## Streptomyces coelicolor SCO5857 (FAD-dependent oxidoreductase)

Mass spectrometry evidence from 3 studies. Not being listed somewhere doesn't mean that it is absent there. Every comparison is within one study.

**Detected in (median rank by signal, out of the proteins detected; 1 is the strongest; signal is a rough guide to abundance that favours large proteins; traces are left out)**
cultured cells: no. 800 of 1800 (1 study)

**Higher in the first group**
strain 2H1A vs wild type — Streptomyces coelicolor colonies grown on SFM agar — 1.9× (n=3)
strain 2H1I vs wild type — Streptomyces coelicolor colonies grown on SFM agar — 3.4× (n=3)
strain 8H1B vs wild type — Streptomyces coelicolor colonies grown on SFM agar — 2× (n=3)
strain 9H1A vs wild type — Streptomyces coelicolor colonies grown on SFM agar — 2.6× (n=3)
strain 9H1B vs wild type — Streptomyces coelicolor colonies grown on SFM agar — 2.1× (n=3)
tetracycline (0.25 µg/ml, 2 h) vs untreated, in wild type — 70S ribosome fractions from wild-type Streptomyces coelicolor A3(2) cells — 2.1× (n=4)